ndua-12 – Probable NADH dehydrogenase [ubiquinone] 1 alpha subcomplex subunit 12 in Caenorhabditis elegans [Q9N2W7]

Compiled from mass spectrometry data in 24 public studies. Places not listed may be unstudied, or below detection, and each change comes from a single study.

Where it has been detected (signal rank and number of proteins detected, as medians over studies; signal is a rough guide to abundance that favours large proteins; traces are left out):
• whole body [rank 500 of 5200 (6 studies, 250 to 690)]
• whole organism [rank 580 of 3700 (6 studies, 260 to 810)]
• L4 larva [rank 630 of 3800 (2 studies, 460 to 790)]
• larva [rank 620 of 3300 (1 study)]
• dauer larva [rank 630 of 3100 (1 study)]
• adult worm [rank 530 of 2100 (1 study)]
• whole animal [rank 880 of 5000 (3 studies, 840 to 1000)]
• intestine [rank 680 of 2100 (1 study)]
• gonad [rank 780 of 2500 (1 study)]
• young adult [rank 1200 of 5200 (2 studies)]
• gravid adult [rank 960 of 3400 (1 study)]
• whole worm [rank 880 of 1400 (1 study)]

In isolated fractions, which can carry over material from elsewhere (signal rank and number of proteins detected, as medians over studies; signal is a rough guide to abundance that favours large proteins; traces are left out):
• L4 larva, mitochondria [rank 400 of 5900 (1 study)]
• whole animal, polysomes [rank 380 of 2900 (1 study)]

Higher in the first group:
• whole adult C. elegans worms | daf-2(e1370) vs wild type, both at day 15 of adulthood | 2.7x (n=4)

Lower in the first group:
• single whole adult Caenorhabditis elegans worms | adult day 10 vs adult day 1 | 1.9x (n=10)
• insoluble fraction of lysate from non-synchronized hsp-17 deletion Caenorhabditis elegans heated at 37 °C | added Sip1 vs no added chaperone | 1.7x (n=4)
• whole adult C. elegans worms | day 15 vs day 1 of adulthood, wild type | 3.7x (n=4)
• whole day 5 adult Caenorhabditis elegans worms | rpn-6 RNAi vs empty vector RNAi | quantified only in Vector RNAi (n=3)

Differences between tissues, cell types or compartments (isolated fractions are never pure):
• Caenorhabditis elegans | gonad vs intestine, tissue pooled from five worms | 1.9x lower (n=4)